## RAI14, Ankycorbin in Homo sapiens (entries 1 to 273 of 819)

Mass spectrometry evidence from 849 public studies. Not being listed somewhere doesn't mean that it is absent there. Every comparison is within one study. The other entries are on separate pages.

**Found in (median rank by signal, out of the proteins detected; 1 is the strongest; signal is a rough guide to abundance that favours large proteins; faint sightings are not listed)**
* mesangial cells  #100 of 6800 (1 study)
* MRC-5 cells (Homo sapiens with Simian adenovirus Y25 with Severe acute respiratory syndrome coronavirus 2)  #110 of 5900 (1 study)
* osteoblasts  #180 of 7100 (1 study)
* TIG-3 cells  #180 of 6700 (1 study)
* astrocytes (Homo sapiens with Human immunodeficiency virus 1 with Severe acute respiratory syndrome coronavirus 2)  #160 of 5600 (1 study)
* astrocytes (Homo sapiens with Severe acute respiratory syndrome coronavirus 2)  #170 of 5600 (1 study)
* valve interstitial cells  #220 of 7600 (1 study)
* renal proximal tubular epithelial cells (Homo sapiens with BK polyomavirus)  #220 of 7500 (1 study)
* HCA2 fibroblasts  #110 of 2000 (1 study)
* bone marrow-derived mesenchymal stromal cells  #67 of 650 (1 study)
* renal proximal tubular epithelial cells  #230 of 7500 (1 study)
* kidney tubular epithelial cells  #280 of 9200 (1 study)
* endothelial cells  #230 of 4300 (1 study)
* fibroblasts (Homo sapiens with Human betaherpesvirus 5)  #290 of 6900 (1 study)
* HFFF2 cells  #290 of 6700 (1 study)
* BT-20 cells  #330 of 8100 (1 study)
* iPSC-derived neuronal cells  #320 of 7600 (1 study)
* internal thoracic artery endothelial cells  #200 of 3000 (1 study)
* iPSC-derived retinal pigment epithelium  #340 of 7600 (1 study)
* LM2 cells  #340 of 7400 (1 study)
* proximal tubular epithelial cells  #360 of 6400 (1 study)
* iPSC-derived neural cells  #410 of 8300 (1 study)
* bone marrow mesenchymal stem cells  #360 of 5500 (2 studies, 180 to 540)
* cervical squamous cell carcinoma cells  #400 of 6300 (1 study)
* mesenchymal stem cells  #350 of 4800 (4 studies, 150 to 850)
* low-grade serous ovarian carcinoma cell lines  #370 of 5500 (1 study)
* embryoid bodies  #430 of 7200 (1 study)
* AC16 cells (Homo sapiens with Severe acute respiratory syndrome coronavirus 2)  #330 of 4400 (1 study)
* fibroblasts (Homo sapiens with Murine respirovirus)  #440 of 7300 (1 study)
* HFFF-TERT fibroblasts (Homo sapiens with Human betaherpesvirus 5)  #450 of 7000 (2 studies, 400 to 500)
* HFFF-TERT fibroblasts (Homo sapiens with Vaccinia virus)  #460 of 6900 (2 studies, 260 to 670)
* HFFF-TERT fibroblasts  #460 of 6900 (2 studies, 270 to 650)
* hepatic stellate cells  #450 of 6400 (1 study)
* cancer-associated fibroblasts  #470 of 6700 (2 studies, 110 to 820)
* HFE145 cells  #290 of 2400 (1 study)
* luminal progenitor cells  #460 of 5800 (1 study)
* 1BR3-hTERT cells  #520 of 7400 (1 study)
* SK-HEP-1 cells  #370 of 3600 (1 study)
* myoblasts (Homo sapiens with Zika virus)  #350 of 3300 (1 study)
* urothelial cells (Homo sapiens with BK polyomavirus)  #540 of 7500 (1 study)
* meibomian gland carcinoma cells  #400 of 3800 (1 study)
* MEL202 R625G-DEG cells  #580 of 7900 (1 study)
* retinal pigment epithelium  #550 of 7100 (1 study)
* urothelial cells  #560 of 7500 (1 study)
* WI-38 cells  #340 of 2500 (1 study)
* SK-N-SH cells (Homo sapiens with Severe acute respiratory syndrome coronavirus 2)  #460 of 4600 (1 study)
* HFFF2 cells (Homo sapiens with Human betaherpesvirus 5)  #570 of 6800 (1 study)
* A549-hACE2 cells  #570 of 6700 (1 study)
* A549-hACE2 cells (Homo sapiens with Severe acute respiratory syndrome coronavirus 2)  #600 of 6700 (1 study)
* hTERT RPE-1 cells  #630 of 7100 (3 studies, 230 to 1300)
* Hs 578T cells  #570 of 5600 (2 studies, 520 to 620)
* ovarian clear cell carcinoma cells  #600 of 6100 (1 study)
* pericytes (Homo sapiens with Human immunodeficiency virus 1 with Severe acute respiratory syndrome coronavirus 2)  #630 of 6500 (1 study)
* podocytes  #410 of 2700 (2 studies, 390 to 420)
* GSC456 glioblastoma stem cells  #660 of 7000 (1 study)
* giant cell tumor of bone cells  #670 of 7000 (1 study)
* pericytes (Homo sapiens with Severe acute respiratory syndrome coronavirus 2)  #640 of 6500 (1 study)
* bone marrow stromal stem cells  #480 of 3700 (1 study)
* ARPE-19 cells  #660 of 6600 (2 studies, 160 to 1200)
* HLE-B3 cells  #560 of 4600 (1 study)
* dental pulp stem cells  #540 of 4400 (1 study)
* iPSC-derived astrocytes (Homo sapiens with JC polyomavirus)  #720 of 7600 (1 study)
* MRC-5 cells  #490 of 3500 (3 studies, 88 to 510)
* tumor  #660 of 6200 (1 study)
* dermal lymphatic endothelial cells  #570 of 4600 (1 study)
* C3A cells  #500 of 3400 (1 study)
* pleura  #630 of 5500 (1 study)
* osteosarcoma cells  #720 of 7100 (1 study)
* fibroblasts (Homo sapiens with human cytomegalovirus)  #710 of 6600 (1 study)
* lentoid bodies  #820 of 8700 (1 study)
* pericytes  #710 of 6500 (1 study)
* bone marrow mesenchymal stromal cells  #620 of 4800 (2 studies, 460 to 780)
* liver sinusoidal endothelial cells  #750 of 6800 (1 study)
* synovial membrane  #760 of 7000 (1 study)
* alveoli  #340 of 1400 (1 study)
* synovial fibroblasts  #590 of 4100 (2 studies, 500 to 680)
* coronary artery smooth muscle cells  #560 of 3600 (2 studies, 510 to 600)
* A549 cells (Homo sapiens with Simian adenovirus Y25 with Severe acute respiratory syndrome coronavirus 2)  #740 of 6400 (1 study)
* bronchial epithelial cells (Homo sapiens with Severe acute respiratory syndrome coronavirus 2)  #690 of 5400 (1 study)
* HFFF-TERT fibroblasts (Homo sapiens with human cytomegalovirus)  #730 of 5800 (1 study)
* HFF-1 cells (Homo sapiens with Human betaherpesvirus 5)  #680 of 5100 (1 study)
* kidney tubulointerstitium  #800 of 6800 (1 study)
* midbrain organoids  #780 of 6300 (1 study)
* D283 Med cells  #980 of 9600 (1 study)
* bronchial epithelial cells (Homo sapiens with Severe acute respiratory syndrome-related coronavirus)  #750 of 5400 (1 study)
* Tig120 fibroblasts  #610 of 3500 (1 study)
* A-498 cells  #760 of 5300 (2 studies, 310 to 1200)
* placental villi (Homo sapiens with Zika virus)  #590 of 3200 (1 study)
* SNU-423 cells  #850 of 6600 (1 study)
* glomerulus  #450 of 1800 (4 studies, 400 to 1600)
* HUVEC-CS cells  #810 of 5900 (1 study)
* ABC-1 cells  #610 of 3300 (1 study)
* cytotrophoblast progenitor cells  #580 of 2900 (1 study)
* nasal mucosa  #670 of 4000 (1 study)
* N/TERT-1 keratinocytes  #890 of 6900 (1 study)
* HK-2 cells (Homo sapiens with Severe acute respiratory syndrome coronavirus 2)  #720 of 4300 (1 study)
* SU.86.86 cells  #970 of 7900 (1 study)
* trophectoderm stem cells  #600 of 3000 (1 study)
* HCCLM3 cells  #840 of 5800 (1 study)
* placental villi  #640 of 3200 (1 study)
* RPTEC/TERT1 cells  #650 of 3300 (2 studies, 600 to 700)
* embryonic stem cells  #970 of 7200 (5 studies, 560 to 4000)
* myoblasts  #600 of 2700 (2 studies, 350 to 840)
* MAST109 cells  #1100 of 8700 (1 study)
* dermal microvascular endothelial cells  #980 of 6700 (2 studies, 180 to 1800)
* fibroblasts  #910 of 5700 (6 studies, 200 to 1600)
* Mast97 cells  #1100 of 8700 (1 study)
* BJ-5ta cells  #970 of 6400 (1 study)
* KCNR cells  #1100 of 8700 (1 study)
* SKOV3-IP1 cells  #980 of 6300 (1 study)
* OVCAR-8 cells  #960 of 6000 (3 studies, 380 to 2200)
* blood outgrowth endothelial cells  #1100 of 8300 (1 study)
* SW1990 cells  #1000 of 7000 (1 study)
* BT-549 cells  #1100 of 7000 (3 studies, 490 to 1600)
* aortic endothelial cells  #1000 of 6100 (2 studies, 660 to 1300)
* KM12C cells  #1100 of 6800 (1 study)
* LNCaP AI cells  #1100 of 6700 (1 study)
* U-87 MG cells  #1100 of 7400 (3 studies)
* HMC3 cells  #1200 of 8100 (2 studies, 1100 to 1300)
* tumor pericytes  #990 of 5600 (1 study)
* dermal fibroblasts  #980 of 5300 (10 studies, middle half 520 to 1100)
* RCC4 cells  #1100 of 6300 (1 study)
* A549 cells (Homo sapiens with Human adenovirus C serotype 5)  #1000 of 5600 (1 study)
* cultured breast cell line  #1100 of 6900 (1 study)
* THP-1 macrophages (Homo sapiens with Vaccinia virus)  #1200 of 7200 (1 study)
* KM12SM cells  #1100 of 6700 (1 study)
* SK-MEL-28 cells  #1400 of 11000 (1 study)
* liver endothelial cells  #1300 of 8400 (1 study)
* A1847 cells  #920 of 4400 (1 study)
* lung endothelial cells  #1300 of 8500 (1 study)
* DKFZ-BT66 cells  #1100 of 5700 (1 study)
* coronary artery endothelial cells  #870 of 3900 (4 studies, 240 to 1600)
* RPE1 cells  #860 of 3800 (4 studies, 390 to 1000)
* cardiac endothelial cells  #1300 of 8400 (1 study)
* SUM159PT cells  #1100 of 5600 (6 studies, 650 to 2900)
* iPSC-derived myoblasts  #1100 of 5700 (1 study)
* endothelial colony forming cells  #1300 of 8300 (1 study)
* KGN cells  #930 of 4100 (3 studies, 740 to 1000)
* BJ fibroblasts  #720 of 2500 (1 study)
* skeletal muscle myotubes  #850 of 3400 (2 studies, 160 to 1500)
* skin fibroblasts  #900 of 3800 (9 studies, middle half 670 to 1100)
* urothelial tumoroids  #900 of 3800 (1 study)
* LX-2 cells  #1300 of 7300 (2 studies, 1100 to 1400)
* Flp-In 293 cells  #1300 of 7700 (1 study)
* K029A cells  #1200 of 6600 (1 study)
* brain endothelial cells  #1400 of 8500 (1 study)
* iPSC-derived cardioids  #1000 of 4600 (1 study)
* cardiac fibroblasts  #850 of 3200 (2 studies, 760 to 940)
* kidney endothelial cells  #1400 of 8500 (1 study)
* induced neurons  #1200 of 5900 (5 studies, 260 to 2700)
* OKF6/TERT1 cells  #970 of 4100 (1 study)
* lung microvascular endothelial cells  #1000 of 4600 (1 study)
* WM239A cells  #1300 of 7200 (1 study)
* pancreatic tumor  #1300 of 7600 (3 studies, 720 to 1400)
* A549 cells (Homo sapiens with Influenza A virus)  #1300 of 7100 (4 studies, 440 to 2000)
* spleen  #880 of 3200 (1 study)
* Hep3B2.1-7 cells  #1300 of 6600 (1 study)
* glomeruli  #960 of 3800 (2 studies, 490 to 1400)
* cholangiocytes  #1400 of 7500 (1 study)
* CHME3 cells  #960 of 3800 (1 study)
* HFF-1 cells  #1100 of 4700 (4 studies, 450 to 1200)
* brain microvascular endothelial cells  #1100 of 4900 (5 studies, 920 to 2000)
* 293T cells  #1400 of 7600 (1 study)
* HPAC cells  #1100 of 4300 (2 studies, 670 to 1500)
* 1321N1 cells  #1700 of 11000 (1 study)
* astrocytes  #1100 of 4800 (2 studies, 190 to 2100)
* HUVEC  #1300 of 6000 (7 studies, 680 to 1600)
* right atrial appendage  #1000 of 3900 (1 study)
* choroid plexus organoids  #1300 of 6300 (1 study)
* MCF7 and T47D cells  #1400 of 7400 (1 study)
* mammary xenograft tumor (Homo sapiens with Mus musculus)  #1500 of 8100 (1 study)
* pancreatic tumor stroma  #730 of 1900 (1 study)
* olfactory neuroepithelial cells  #900 of 2900 (1 study)
* interventricular septum  #1200 of 5400 (1 study)
* gingival fibroblasts (Homo sapiens with Human alphaherpesvirus 1)  #1200 of 5200 (1 study)
* 293T cells (Homo sapiens with Severe acute respiratory syndrome coronavirus 2)  #1500 of 7600 (1 study)
* foreskin fibroblasts  #930 of 3000 (3 studies, 89 to 1100)
* A549 cells  #1400 of 6300 (26 studies, middle half 880 to 2100)
* Huh-7 Lunet cells  #890 of 2700 (1 study)
* Calu-3 cells (Homo sapiens with Severe acute respiratory syndrome coronavirus 2)  #1500 of 7400 (3 studies, 460 to 3300)
* pancreatic neuroendocrine neoplasm  #1400 of 7000 (1 study)
* MDA-MB-231-LM2 cells  #1300 of 5600 (1 study)
* GAMG cells  #1500 of 7000 (2 studies, 1300 to 1600)
* H4 cells  #1300 of 5100 (1 study)
* ERα-CALUX cells  #1200 of 4700 (1 study)
* SK-OV-3 cells  #1100 of 3900 (5 studies, 420 to 1500)
* aortic smooth muscle cells  #1300 of 5300 (1 study)
* Panc 10.05 cells  #1300 of 5500 (1 study)
* ovarian carcinoma  #1200 of 4400 (1 study)
* LN-229 cells  #580 of 1100 (1 study)
* glioblastoma cells  #1500 of 7200 (3 studies, 610 to 1500)
* iPSC-derived astrocytes  #1500 of 6800 (4 studies, 760 to 2000)
* U251 cells  #1300 of 5400 (3 studies, 1300 to 2200)
* stem cell-derived cerebral organoids  #1400 of 5600 (1 study)
* Flp-In T-REx 293 cells  #1700 of 8300 (1 study)
* PSN1 cells  #1700 of 8900 (1 study)
* thoracic aorta  #1500 of 6800 (1 study)
* epithelium overlying fibroblastic foci  #940 of 2500 (1 study)
* HEK293 Flp-In cells  #1700 of 8400 (1 study)
* A549 cells (Homo sapiens with Influenza B virus)  #1400 of 5300 (1 study)
* SK-MEL-147 cells  #1700 of 8000 (1 study)
* metastatic pancreatic ductal adenocarcinoma tumor  #1600 of 7000 (1 study)
* iPSC-derived cardiomyocytes  #1500 of 6000 (7 studies, 740 to 3000)
* A549 cells (Homo sapiens with Severe acute respiratory syndrome coronavirus 2)  #1200 of 4100 (4 studies, 530 to 2200)
* SF188 cells  #1000 of 2800 (1 study)
* HPNE cells  #1400 of 4900 (1 study)
* skin-derived mast cells  #1300 of 4100 (1 study)
* adipose-derived stem cells  #1100 of 3100 (1 study)
* HT-1080 cells  #1600 of 6200 (4 studies, 560 to 2700)
* SGBS preadipocytes  #1000 of 2600 (1 study)
* bladder cancer cell lines  #1400 of 4900 (1 study)
* SNU-C5 cells (Homo sapiens with Escherichia coli)  #1900 of 9100 (1 study)
* umbilical vein endothelial cells  #1500 of 5400 (5 studies, 1200 to 2100)
* testis  #1500 of 5700 (1 study)
* EA.hy926 cells  #1800 of 7900 (2 studies, 1600 to 2000)
* pancreatic cancer cells  #1600 of 6300 (3 studies, 840 to 5300)
* HFF-1 cells (Homo sapiens with Monkeypox virus)  #1100 of 3000 (1 study)
* KYSE-270 cells  #1900 of 8300 (1 study)
* WPMY-1 cells  #1100 of 3100 (1 study)
* infrarenal aorta  #1000 of 2300 (1 study)
* PNT1A cells  #1500 of 5300 (1 study)
* MD55A3 cells  #1800 of 7700 (1 study)
* Caki-2 cells  #1200 of 3300 (1 study)
* T-REx-293 cells  #1700 of 7100 (2 studies, 1200 to 2300)
* MDA-MB-468 cells  #1600 of 6200 (4 studies, 1300 to 2700)
* OVCAR-3 cells  #2000 of 8700 (2 studies, 1800 to 2100)
* iPSC-derived cardiac cells  #1800 of 6800 (1 study)
* Huh7 cells (Homo sapiens with SARS coronavirus)  #1700 of 6500 (1 study)
* iPSC-derived endothelial cells  #1800 of 6700 (1 study)
* bronchial epithelial cells  #1400 of 4600 (2 studies, 840 to 2100)
* placenta barrier model  #1800 of 7000 (1 study)
* testicular peritubular cells  #1100 of 2600 (2 studies, 620 to 1600)
* DKFZ-BT40 cells  #1600 of 5600 (1 study)
* endometrial stromal cells  #770 of 1300 (1 study)
* T24 cells  #1700 of 5700 (3 studies, 1000 to 1700)
* KURAMOCHI cells  #1600 of 5100 (1 study)
* SW1710 cells  #1100 of 2500 (1 study)
* SNU-C5 cells  #2000 of 8000 (1 study)
* trophoblast stem cells  #1600 of 5200 (2 studies, 360 to 2800)
* H226 cells  #1200 of 3100 (1 study)
* kidney cortex  #1500 of 4600 (2 studies, 1100 to 1900)
* 92-1 cells  #1200 of 2900 (1 study)
* Caco-2 cells  #1900 of 7100 (2 studies, 1700 to 2000)
* SNU-387 cells  #1800 of 6300 (2 studies, 1200 to 2300)
* KBM-7 cells  #1900 of 7500 (1 study)
* SiHa cells (Homo sapiens with Human papillomavirus type 16)  #1400 of 3900 (1 study)
* carotid atherosclerotic plaque  #1200 of 3000 (2 studies, 930 to 1600)
* neural stem cells  #2100 of 8400 (2 studies, 2000 to 2200)
* HFF cells infected with parasites (Toxoplasma gondii with Homo sapiens)  #1500 of 4000 (1 study)
* UPMM2 cells  #1300 of 3000 (1 study)
* C-28/I2 cells  #1400 of 3800 (1 study)
* NCI-H1568 cells  #2000 of 7200 (1 study)
* fibroblastic foci  #1200 of 2700 (1 study)
* bone marrow mesenchymal progenitor cells  #1400 of 3500 (1 study)
* JHOC-5 cells  #1900 of 6900 (2 studies, 1900 to 2000)
* CuFi-5 cells  #1400 of 3700 (1 study)
* glioma stem cells  #2000 of 7000 (3 studies, 1500 to 2300)
* honeycomb cyst airway  #1400 of 3500 (1 study)
* Huh7 cells (Homo sapiens with Severe acute respiratory syndrome coronavirus 2)  #1800 of 5900 (2 studies, 1700 to 2000)
* MDA-MB-231 cells  #1700 of 5000 (28 studies, middle half 1100 to 2100)
* myospheres  #1200 of 2500 (1 study)
* colon  #1900 of 5800 (2 studies, 1700 to 2100)
* N/TERT keratinocytes  #1700 of 4700 (1 study)
* cancer cell lines  #2000 of 6900 (2 studies, 1100 to 3000)
* colorectal adenoma  #1900 of 6300 (2 studies, 220 to 3700)
* tear fluid  #1400 of 3100 (2 studies, 810 to 1900)
* 786-O cells  #990 of 1600 (1 study)
* HSMM-C3 cells  #1600 of 4100 (1 study)
* induced pluripotent stem cells  #2100 of 7300 (15 studies, middle half 1500 to 2900)
* LM3 cells  #1800 of 5300 (1 study)
* HBLAK cells  #1200 of 2400 (1 study)
* SW620 cells  #2200 of 7300 (2 studies, 800 to 3500)
* organotypic epidermis  #2100 of 6700 (1 study)